# Oryctolagus cuniculus SRP72 (Signal recognition particle subunit SRP72) [G1T2W1]

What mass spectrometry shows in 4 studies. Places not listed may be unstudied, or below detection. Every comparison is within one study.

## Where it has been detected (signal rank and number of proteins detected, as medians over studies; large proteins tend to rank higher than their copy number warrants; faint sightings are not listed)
• liver (Oryctolagus cuniculus with Rabbit haemorrhagic disease virus): no. 490 of 1200 (1 study)
• liver: no. 560 of 800 (3 studies, 550 to 660)
• heart left ventricle: no. 1600 of 4300 (1 study)